**Sus scrofa Prolyl endopeptidase (PREPL)**

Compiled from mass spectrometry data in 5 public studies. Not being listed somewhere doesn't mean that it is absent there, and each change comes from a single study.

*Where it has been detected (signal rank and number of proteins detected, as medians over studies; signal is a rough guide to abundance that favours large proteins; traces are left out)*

- pancreas	rank 1400 of 6000 (1 study)
- cerebral cortex	rank 1300 of 4600 (1 study)
- caudate nucleus	rank 1900 of 5100 (1 study)
- longissimus dorsi muscle	rank 2200 of 5100 (1 study)
- anterior pituitary cells	rank 3200 of 6400 (1 study)
- left ventricle	rank 3200 of 5000 (1 study)
- left atrium	rank 3400 of 5200 (1 study)
- right ventricle	rank 3500 of 5000 (1 study)
- right atrium	rank 3600 of 5200 (1 study)

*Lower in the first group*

- longissimus dorsi muscle of large-body Lijiang pigs | 6 months vs 0 months old, large-body Lijiang pigs | 1.7x (n=3)